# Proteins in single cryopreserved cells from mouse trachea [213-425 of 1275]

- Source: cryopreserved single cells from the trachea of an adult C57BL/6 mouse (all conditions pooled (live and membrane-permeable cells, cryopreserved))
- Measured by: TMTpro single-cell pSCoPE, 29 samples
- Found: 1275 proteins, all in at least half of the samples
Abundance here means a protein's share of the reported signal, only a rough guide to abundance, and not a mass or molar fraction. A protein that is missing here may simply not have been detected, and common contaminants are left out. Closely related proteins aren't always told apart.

- Uba52/Rps27a/Ubb/… Ubiquitin-ribosomal protein eL40 fusion protein: 0.093%
- Tufm Elongation factor Tu, mitochondrial: 0.093%
- Numa1 Nuclear mitotic apparatus protein 1: 0.092%
- Anp32a Acidic leucine-rich nuclear phosphoprotein 32 family member A: 0.092%
- Sult1d1 Sulfotransferase 1 family member D1: 0.092%
- Lmnb2 Lamin-B2: 0.092%
- Prdx5 Peroxiredoxin-5, mitochondrial: 0.091%
- Rrbp1 Ribosome-binding protein 1: 0.091%
- Capg Macrophage-capping protein: 0.091%
- Pgrmc1 Membrane-associated progesterone receptor component 1: 0.091%
- Pabpc1 Polyadenylate-binding protein 1: 0.091%
- S100a16 Protein S100-A16: 0.091%
- Ctsd Cathepsin D: 0.09%
- Pdhb Pyruvate dehydrogenase E1 component subunit beta, mitochondrial: 0.09%
- Vcp Transitional endoplasmic reticulum ATPase: 0.09%
- Aldh6a1 Methylmalonate-semialdehyde/malonate-semialdehyde dehydrogenase [acylating], mitochondrial: 0.09%
- Rplp0 Large ribosomal subunit protein uL10: 0.09%
- Cfl1 Cofilin-1: 0.09%
- Lcp1 Plastin-2: 0.089%
- Iqgap1 Ras GTPase-activating-like protein IQGAP1: 0.089%
- Ddx5 Probable ATP-dependent RNA helicase DDX5: 0.089%
- Eif4a1 Eukaryotic initiation factor 4A-I: 0.087%
- Alb Albumin: 0.087%
- Fth1 Ferritin heavy chain: 0.087%
- Gpi Glucose-6-phosphate isomerase: 0.086%
- Dync1h1 Cytoplasmic dynein 1 heavy chain 1: 0.085%
- Ctnnd1 Catenin delta-1: 0.084%
- Sod1 Superoxide dismutase [Cu-Zn]: 0.084%
- Rps5 Small ribosomal subunit protein uS7: 0.084%
- Serpinb6 Serpin B6: 0.083%
- Rplp2 Large ribosomal subunit protein P2: 0.082%
- S100a4 Protein S100-A4: 0.082%
- Acsl1 Long-chain-fatty-acid--CoA ligase 1: 0.082%
- Echs1 Enoyl-CoA hydratase, mitochondrial: 0.082%
- Sfxn3 Sideroflexin-3: 0.081%
- S100a14 Protein S100-A14: 0.081%
- Rps8 Small ribosomal subunit protein eS8: 0.081%
- Prdx2 Peroxiredoxin-2: 0.081%
- Cyp2b10 Cytochrome P450 2B10: 0.08%
- Arhgdia Rho GDP-dissociation inhibitor 1: 0.08%
- Set Protein SET: 0.08%
- Srsf5 Serine/arginine-rich splicing factor 5: 0.08%
- Pdha1 Pyruvate dehydrogenase E1 component subunit alpha, somatic form, mitochondrial: 0.08%
- Blvrb Flavin reductase (NADPH): 0.079%
- Myl6 Myosin light polypeptide 6: 0.079%
- Pccb Propionyl-CoA carboxylase beta chain, mitochondrial: 0.079%
- Hspb1 Heat shock protein beta-1: 0.079%
- Rab11a/Rab11b Ras-related protein Rab-11A: 0.078%
- Mccc2 Methylcrotonoyl-CoA carboxylase beta chain, mitochondrial: 0.078%
- Kctd12 BTB/POZ domain-containing protein KCTD12: 0.077%
- Nucb1 Nucleobindin-1: 0.077%
- Cand1 Cullin-associated NEDD8-dissociated protein 1: 0.077%
- Hnrnph1 Heterogeneous nuclear ribonucleoprotein H: 0.076%
- Rab7a Ras-related protein Rab-7a: 0.076%
- Ahcy Adenosylhomocysteinase: 0.076%
- Atp2a2 Sarcoplasmic/endoplasmic reticulum calcium ATPase 2: 0.076%
- Meltf Melanotransferrin: 0.075%
- Ywhaq 14-3-3 protein theta: 0.075%
- Cox6b1 Cytochrome c oxidase subunit 6B1: 0.075%
- St13 Hsc70-interacting protein: 0.075%
- Vdac1 Non-selective voltage-gated ion channel VDAC1: 0.074%
- Cotl1 Coactosin-like protein: 0.074%
- Fn1 Fibronectin: 0.074%
- Cox5b Cytochrome c oxidase subunit 5B, mitochondrial: 0.073%
- Akr1b1 Aldo-keto reductase family 1 member B1: 0.072%
- Anxa4 Annexin A4: 0.072%
- Jup Junction plakoglobin: 0.071%
- Ganab Neutral alpha-glucosidase AB: 0.07%
- Dlst Dihydrolipoyllysine-residue succinyltransferase component of 2-oxoglutarate dehydrogenase complex, mitochondrial: 0.07%
- Hspe1 10 kDa heat shock protein, mitochondrial: 0.07%
- Sdhb Succinate dehydrogenase [ubiquinone] iron-sulfur subunit, mitochondrial: 0.07%
- Rab14 Ras-related protein Rab-14: 0.069%
- Rpn1 Dolichyl-diphosphooligosaccharide--protein glycosyltransferase subunit 1: 0.069%
- Ehd2 EH domain-containing protein 2: 0.069%
- Ddx17 Probable ATP-dependent RNA helicase DDX17: 0.069%
- Rps20 Small ribosomal subunit protein uS10: 0.068%
- Rps2 Small ribosomal subunit protein uS5: 0.068%
- Rpn2 Dolichyl-diphosphooligosaccharide--protein glycosyltransferase subunit 2: 0.067%
- Suclg1 Succinate--CoA ligase [ADP/GDP-forming] subunit alpha, mitochondrial: 0.066%
- Eef1g Elongation factor 1-gamma: 0.066%
- Atp5po ATP synthase peripheral stalk subunit OSCP, mitochondrial: 0.066%
- Rps6 Small ribosomal subunit protein eS6: 0.066%
- Basp1 Brain acid soluble protein 1: 0.066%
- Prdx3 Thioredoxin-dependent peroxide reductase, mitochondrial: 0.065%
- Syncrip Heterogeneous nuclear ribonucleoprotein Q: 0.065%
- Psme1 Proteasome activator complex subunit 1: 0.065%
- Hint1 Adenosine 5'-monophosphoramidase HINT1: 0.064%
- Add1 Alpha-adducin: 0.064%
- Atp5pf ATP synthase peripheral stalk subunit F6, mitochondrial: 0.064%
- Rps9 Small ribosomal subunit protein uS4: 0.064%
- Sqor Sulfide:quinone oxidoreductase, mitochondrial: 0.063%
- Gdi2 Rab GDP dissociation inhibitor beta: 0.062%
- Col2a1 Collagen alpha-1(II) chain: 0.062%
- Tmpo Lamina-associated polypeptide 2, isoforms beta/delta/epsilon/gamma: 0.062%
- Sfpq Splicing factor, proline- and glutamine-rich: 0.061%
- Lyz2/Lyz1 Lysozyme C-2: 0.061%
- Eef1b Elongation factor 1-beta: 0.061%
- Col6a2 Collagen alpha-2(VI) chain: 0.061%
- Cryl1 Lambda-crystallin homolog: 0.061%
- Srsf3/Srsf7 Serine/arginine-rich splicing factor 3: 0.06%
- Tubb5 Tubulin beta-5 chain: 0.06%
- Ndufb8 NADH dehydrogenase [ubiquinone] 1 beta subcomplex subunit 8, mitochondrial: 0.06%
- Prkcsh Glucosidase 2 subunit beta: 0.06%
- Uqcrc1 Cytochrome b-c1 complex subunit 1, mitochondrial: 0.059%
- Dld Dihydrolipoyl dehydrogenase, mitochondrial: 0.059%
- Idh1 Isocitrate dehydrogenase [NADP] cytoplasmic: 0.058%
- Anxa11 Annexin A11: 0.057%
- Rhoa/Rhoc Transforming protein RhoA: 0.057%
- Gstp1/Gstp2 Glutathione S-transferase P 1: 0.056%
- Stip1 Stress-induced-phosphoprotein 1: 0.056%
- Atp6v1a V-type proton ATPase catalytic subunit A: 0.056%
- Alyref/Alyref2 THO complex subunit 4: 0.055%
- Ndufs3 NADH dehydrogenase [ubiquinone] iron-sulfur protein 3, mitochondrial: 0.055%
- Rab5c Ras-related protein Rab-5C: 0.055%
- Ddost Dolichyl-diphosphooligosaccharide--protein glycosyltransferase 48 kDa subunit: 0.055%
- Dlat Dihydrolipoyllysine-residue acetyltransferase component of pyruvate dehydrogenase complex, mitochondrial: 0.055%
- Arpc1b Actin-related protein 2/3 complex subunit 1B: 0.055%
- Rpsa Small ribosomal subunit protein uS2: 0.055%
- Lrrc59 Leucine-rich repeat-containing protein 59: 0.055%
- Pygb Glycogen phosphorylase, brain form: 0.054%
- Dpysl2 Dihydropyrimidinase-related protein 2: 0.054%
- Atp5pb ATP synthase peripheral stalk subunit b, mitochondrial: 0.054%
- Ftl1 Ferritin light chain 1: 0.053%
- Myh11 Myosin-11: 0.053%
- Rps13 Small ribosomal subunit protein uS15: 0.053%
- Ybx3 Y-box-binding protein 3: 0.053%
- Mvp Major vault protein: 0.053%
- Cnpy2 Protein canopy homolog 2: 0.053%
- Hdgf Hepatoma-derived growth factor: 0.053%
- Atp5f1c ATP synthase F(1) complex subunit gamma, mitochondrial: 0.053%
- Pof1b Protein POF1B: 0.052%
- Itgb1 Integrin beta-1: 0.052%
- Mgp Matrix Gla protein: 0.052%
- Pdlim1 PDZ and LIM domain protein 1: 0.051%
- Eif5a/Eif5a2 Eukaryotic translation initiation factor 5A-1: 0.05%
- Ndufs1 NADH-ubiquinone oxidoreductase 75 kDa subunit, mitochondrial: 0.05%
- Omd Osteomodulin: 0.05%
- Rack1 Small ribosomal subunit protein RACK1: 0.049%
- Pgd 6-phosphogluconate dehydrogenase, decarboxylating: 0.049%
- Ddah2 Putative hydrolase DDAH2: 0.049%
- Rpl15 Large ribosomal subunit protein eL15: 0.049%
- Gpx1 Glutathione peroxidase 1: 0.049%
- Copb2 Coatomer subunit beta': 0.048%
- Rpl8 Large ribosomal subunit protein uL2: 0.048%
- Uqcrfs1 Cytochrome b-c1 complex subunit Rieske, mitochondrial: 0.048%
- Dhx9 ATP-dependent RNA helicase A: 0.047%
- Rps3a Small ribosomal subunit protein eS1: 0.047%
- Ran GTP-binding nuclear protein Ran: 0.047%
- Trim28 Transcription intermediary factor 1-beta: 0.047%
- Bphl Serine hydrolase BPHL: 0.047%
- Vdac3 Non-selective voltage-gated ion channel VDAC3: 0.047%
- Rpl7a Large ribosomal subunit protein eL8: 0.047%
- Cavin2 Caveolae-associated protein 2: 0.046%
- Cpa3 Mast cell carboxypeptidase A: 0.046%
- H1-0 Histone H1.0: 0.046%
- Sucla2 Succinate--CoA ligase [ADP-forming] subunit beta, mitochondrial: 0.046%
- Hsd17b10 3-hydroxyacyl-CoA dehydrogenase type-2: 0.046%
- Sfn 14-3-3 protein sigma: 0.045%
- Ssr1 Translocon-associated protein subunit alpha: 0.045%
- Fh Fumarate hydratase, mitochondrial: 0.045%
- Mecp2 Methyl-CpG-binding protein 2: 0.045%
- Eif1ax/Eif1a Eukaryotic translation initiation factor 1A, X-chromosomal: 0.044%
- Npm1 Nucleophosmin: 0.044%
- Acadvl Very long-chain specific acyl-CoA dehydrogenase, mitochondrial: 0.044%
- Pck2 Phosphoenolpyruvate carboxykinase [GTP], mitochondrial: 0.044%
- Copa Coatomer subunit alpha: 0.044%
- F13a1 Coagulation factor XIII A chain: 0.044%
- Atp5mg ATP synthase F(0) complex subunit g, mitochondrial: 0.044%
- Tmem43 Transmembrane protein 43: 0.043%
- Plin3 Perilipin-3: 0.043%
- Rab1a Ras-related protein Rab-1A: 0.043%
- Septin7 Septin-7: 0.043%
- Acad9 Complex I assembly factor ACAD9, mitochondrial: 0.043%
- Atp5mf ATP synthase F(0) complex subunit f, mitochondrial: 0.043%
- Rps12 Small ribosomal subunit protein eS12: 0.043%
- Tomm22 Mitochondrial import receptor subunit TOM22 homolog: 0.043%
- Txn Thioredoxin: 0.043%
- Arcn1 Coatomer subunit delta: 0.043%
- Snd1 Staphylococcal nuclease domain-containing protein 1: 0.043%
- Ckb Creatine kinase B-type: 0.042%
- Gnai2 Guanine nucleotide-binding protein G(i) subunit alpha-2: 0.042%
- Mpz Myelin protein P0: 0.042%
- Rps15a Small ribosomal subunit protein uS8: 0.042%
- Naca Nascent polypeptide-associated complex subunit alpha, muscle-specific form: 0.042%
- Rps7 Small ribosomal subunit protein eS7: 0.041%
- Hspa4 Heat shock 70 kDa protein 4: 0.041%
- Rps18 Small ribosomal subunit protein uS13: 0.041%
- Rps14 Small ribosomal subunit protein uS11: 0.041%
- Prpf8 Pre-mRNA-processing-splicing factor 8: 0.041%
- Erp29 Endoplasmic reticulum resident protein 29: 0.04%
- Hnrnpab Heterogeneous nuclear ribonucleoprotein A/B: 0.04%
- Hnrnpl Heterogeneous nuclear ribonucleoprotein L: 0.04%
- Rpl5 Large ribosomal subunit protein uL18: 0.04%
- Lima1 LIM domain and actin-binding protein 1: 0.04%
- Rps26 Small ribosomal subunit protein eS26: 0.039%
- Sec13 Protein SEC13 homolog: 0.039%
- Bag3 BAG family molecular chaperone regulator 3: 0.039%
- Cox5a Cytochrome c oxidase subunit 5A, mitochondrial: 0.039%
- Epb41l2 Band 4.1-like protein 2: 0.039%
- Wdr1 WD repeat-containing protein 1: 0.039%
- Pcbp1 Poly(rC)-binding protein 1: 0.038%
- Pebp1 Phosphatidylethanolamine-binding protein 1: 0.038%
- Cyc1 Cytochrome c1, heme protein, mitochondrial: 0.038%
- Ugt1a6/Ugt1a9/Ugt1a7/… UDP-glucuronosyltransferase 1A6: 0.038%
- Atl3 Atlastin-3: 0.038%
- Nucb2 Nucleobindin-2: 0.038%
- Ywhah 14-3-3 protein eta: 0.038%
- Ndufb5 NADH dehydrogenase [ubiquinone] 1 beta subcomplex subunit 5, mitochondrial: 0.038%
- Eef1d Elongation factor 1-delta: 0.038%
- Psmc3 26S proteasome regulatory subunit 6A: 0.038%
- Decr1 2,4-dienoyl-CoA reductase [(3E)-enoyl-CoA-producing], mitochondrial: 0.037%
- Etfdh Electron transfer flavoprotein-ubiquinone oxidoreductase, mitochondrial: 0.036%
- Cyb5b Cytochrome b5 type B: 0.036%